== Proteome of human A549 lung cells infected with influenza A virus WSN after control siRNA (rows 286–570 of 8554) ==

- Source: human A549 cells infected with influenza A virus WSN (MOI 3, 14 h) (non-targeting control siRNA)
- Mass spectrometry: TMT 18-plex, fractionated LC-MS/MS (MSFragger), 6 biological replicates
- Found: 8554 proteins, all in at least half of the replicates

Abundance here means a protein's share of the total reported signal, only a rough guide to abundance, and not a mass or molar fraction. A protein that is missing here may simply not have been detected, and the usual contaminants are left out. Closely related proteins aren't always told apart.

gene_name,protein_id,share (%)
MAP4,P27816,0.053
SRRT,Q9BXP5,0.053
VCL,P18206,0.052
AFG3L2,Q9Y4W6,0.052
FUS,P35637,0.052
FAM98B,Q52LJ0,0.052
MTHFD1L,Q6UB35,0.051
SMC1A,Q14683,0.051
TJP1,Q07157,0.051
MTHFD1,P11586,0.051
YWHAQ,P27348,0.051
SRSF3,P84103,0.051
PCNA,P12004,0.051
GOLGA4,Q13439,0.051
PRMT1,Q99873,0.051
ATP2B1,P20020,0.05
EEF1G,P26641,0.05
RPS18,P62269,0.05
PGRMC2,O15173,0.05
TFRC,P02786,0.05
MCM3,P25205,0.05
GCN1,Q92616,0.05
PPP1CB,P62140,0.05
TOMM70,O94826,0.05
IGF2BP1,Q9NZI8,0.049
TMED10,P49755,0.049
XRN2,Q9H0D6,0.049
HEATR1,Q9H583,0.049
EEF1D,P29692,0.049
DHX15,O43143,0.049
LRRC59,Q96AG4,0.049
RPL35A,P18077,0.049
SMC3,Q9UQE7,0.049
DDX3X,O00571,0.049
RPS10,P46783,0.049
RAB7A,P51149,0.048
SSRP1,Q08945,0.048
GFPT1,Q06210,0.048
MCM5,P33992,0.048
AHCY,P23526,0.048
GDI2,P50395,0.048
ACADVL,P49748,0.048
FTSJ3,Q8IY81,0.048
HNRNPDL,O14979,0.048
H3-7,Q5TEC6,0.048
MYO18A,Q92614,0.048
HKDC1,Q2TB90,0.047
ALDH2,P05091,0.047
CHD4,Q14839,0.046
NASP,P49321,0.046
SUCLG2,Q96I99,0.046
TOP2B,Q02880,0.046
CPSF3,Q9UKF6,0.046
PRPF6,O94906,0.046
RPL24,P83731,0.046
NOP2,P46087,0.046
RPL11,P62913,0.046
DST,Q03001,0.046
GTF2I,P78347,0.046
SEC23IP,Q9Y6Y8,0.046
ABCC1,P33527,0.045
HNRNPUL2,Q1KMD3,0.045
ACTN1,P12814,0.045
CCAR2,Q8N163,0.045
RACK1,P63244,0.045
RRP12,Q5JTH9,0.045
PNN,Q9H307,0.044
NAT10,Q9H0A0,0.044
TMPO,P42166,0.044
RPL13A,P40429,0.044
ACAT1,P24752,0.044
EIF4G1,Q04637,0.044
TALDO1,P37837,0.044
SNRPD2,P62316,0.043
EIF5B,O60841,0.043
HNRNPH2,P55795,0.043
RAB5C,P51148,0.043
SYNE2,Q8WXH0,0.043
CCT5,P48643,0.043
IARS1,P41252,0.043
RPS25,P62851,0.043
SET,Q01105,0.043
RALY,Q9UKM9,0.043
RPL35,P42766,0.042
SLTM,Q9NWH9,0.042
RPLP0,P05388,0.042
ESYT1,Q9BSJ8,0.042
AGR2,O95994,0.042
CFL1,P23528,0.042
EPRS1,P07814,0.041
RPS28,P62857,0.041
UBA2,Q9UBT2,0.041
PA2G4,Q9UQ80,0.041
CORO1C,Q9ULV4,0.041
XPO1,O14980,0.041
VAPA,Q9P0L0,0.041
GPD2,P43304,0.041
NUP93,Q8N1F7,0.041
RAB1A,P62820,0.041
VDAC3,Q9Y277,0.04
SLC25A13,Q9UJS0,0.04
PYGB,P11216,0.04
AK3,Q9UIJ7,0.04
CTNNA1,P35221,0.04
DDB1,Q16531,0.04
HYOU1,Q9Y4L1,0.04
CRYZ,Q08257,0.04
SERPINH1,P50454,0.039
PITRM1,Q5JRX3,0.039
GSR,P00390,0.039
LONP1,P36776,0.039
IDH2,P48735,0.039
SNW1,Q13573,0.039
HK1,P19367,0.039
MYH10,P35580,0.039
RPLP2,P05387,0.039
SLC25A10,Q9UBX3,0.039
RPL34,P49207,0.039
NUP153,P49790,0.039
TCP1,P17987,0.039
RPS7,P62081,0.039
PES1,O00541,0.038
COPA,P53621,0.038
NLN,Q9BYT8,0.038
MCM2,P49736,0.038
RPL12,P30050,0.038
CCT7,Q99832,0.038
PNPT1,Q8TCS8,0.038
UTRN,P46939,0.038
SDHA,P31040,0.038
PSMD11,O00231,0.038
EML4,Q9HC35,0.038
ALDH18A1,P54886,0.038
CSRP1,P21291,0.037
RPL14,P50914,0.037
SUCLA2,Q9P2R7,0.037
RAD50,Q92878,0.037
TUBB,P07437,0.037
DECR1,Q16698,0.037
SERBP1,Q8NC51,0.037
CAND1,Q86VP6,0.037
HM13,Q8TCT9,0.037
PTMA,P06454,0.037
UBR5,O95071,0.037
THOC2,Q8NI27,0.037
MCM4,P33991,0.037
KHDRBS1,Q07666,0.037
EGFR,P00533,0.037
MTHFD2,P13995,0.036
AKAP8,O43823,0.036
PCBP1,Q15365,0.036
DDX27,Q96GQ7,0.036
NQO1,P15559,0.036
RUVBL2,Q9Y230,0.036
EPHX1,P07099,0.036
SMARCC2,Q8TAQ2,0.036
ANP32B,Q92688,0.036
RAI14,Q9P0K7,0.036
TMSB10,P63313,0.036
RBM14,Q96PK6,0.036
FXR1,P51114,0.036
GTF3C1,Q12789,0.036
PSMC5,P62195,0.036
GCC2,Q8IWJ2,0.036
SNRNP70,P08621,0.036
RBM28,Q9NW13,0.035
GMPS,P49915,0.035
RPSA,P08865,0.035
FARSB,Q9NSD9,0.035
UQCRC2,P22695,0.035
GALNT1,Q10472,0.035
RTCB,Q9Y3I0,0.035
HP1BP3,Q5SSJ5,0.035
SNRPA,P09012,0.035
SEPTIN9,Q9UHD8,0.035
RIF1,Q5UIP0,0.035
TXN,P10599,0.035
ACIN1,Q9UKV3,0.035
MIA3,Q5JRA6,0.035
UTP20,O75691,0.035
SMCHD1,A6NHR9,0.035
DARS1,P14868,0.034
MTREX,P42285,0.034
PDCD6IP,Q8WUM4,0.034
STOML2,Q9UJZ1,0.034
RRP1B,Q14684,0.034
SMC4,Q9NTJ3,0.034
CCT2,P78371,0.034
CALD1,Q05682,0.034
EIF4B,P23588,0.034
YLPM1,P49750,0.034
BCLAF1,Q9NYF8,0.034
UACA,Q9BZF9,0.034
EIF2S3,P41091,0.034
LASP1,Q14847,0.034
SNRPB2,P08579,0.033
BANF1,O75531,0.033
SMC2,O95347,0.033
COX4I1,P13073,0.033
ATRX,P46100,0.033
IGF2R,P11717,0.033
PRRC2C,Q9Y520,0.033
BAZ1B,Q9UIG0,0.033
GFM1,Q96RP9,0.033
ATP5PB,P24539,0.033
TRIM28,Q13263,0.033
DLST,P36957,0.033
JUP,P14923,0.033
PSMD2,Q13200,0.033
PRKCSH,P14314,0.033
ATL3,Q6DD88,0.032
PSMD1,Q99460,0.032
TAGLN2,P37802,0.032
RPS20,P60866,0.032
FLOT2,Q14254,0.032
ALDH3A2,P51648,0.032
CNN3,Q15417,0.032
AP2B1,P63010,0.032
MVP,Q14764,0.032
RBM39,Q14498,0.032
GNL3,Q9BVP2,0.032
RPL9,P32969,0.032
SMARCAD1,Q9H4L7,0.032
CSE1L,P55060,0.032
GTPBP4,Q9BZE4,0.032
ATP5F1C,P36542,0.032
POLR2A,P24928,0.032
AARS1,P49588,0.032
CCT6A,P40227,0.032
TMED2,Q15363,0.032
PRDX5,P30044,0.031
UBTF,P17480,0.031
EPB41L2,O43491,0.031
KPNB1,Q14974,0.031
USP7,Q93009,0.031
AIFM1,O95831,0.031
LARP1,Q6PKG0,0.031
CCAR1,Q8IX12,0.031
ERP44,Q9BS26,0.031
PUF60,Q9UHX1,0.031
PARN,O95453,0.031
ACADM,P11310,0.031
ACACA,Q13085,0.031
PDHA1,P08559,0.031
UBR4,Q5T4S7,0.031
TNKS1BP1,Q9C0C2,0.031
APMAP,Q9HDC9,0.031
RAB2A,P61019,0.031
CDC5L,Q99459,0.03
CAPN1,P07384,0.03
RPL30,P62888,0.03
DDX17,Q92841,0.03
RBM25,P49756,0.03
MDN1,Q9NU22,0.03
SUCLG1,P53597,0.03
RANGAP1,P46060,0.03
HUWE1,Q7Z6Z7,0.03
DEK,P35659,0.03
PLS3,P13797,0.03
LMO7,Q8WWI1,0.03
DDX42,Q86XP3,0.03
CAT,P04040,0.03
SON,P18583,0.03
EPB41L1,Q9H4G0,0.03
AK2,P54819,0.03
PSIP1,O75475,0.03
CTSD,P07339,0.03
RPL17,P18621,0.029
MYL6,P60660,0.029
SQOR,Q9Y6N5,0.029
API5,Q9BZZ5,0.029
FDXR,P22570,0.029
NHERF2,Q15599,0.029
NUP205,Q92621,0.029
FKBP10,Q96AY3,0.029
PC,P11498,0.029
MISP,Q8IVT2,0.029
SNRPB,P14678,0.029
GGT1,P19440,0.029
EBNA1BP2,Q99848,0.029
NUP210,Q8TEM1,0.029
KIF5B,P33176,0.029
H2AX,P16104,0.029
LUC7L2,Q9Y383,0.029
ATP5PD,O75947,0.029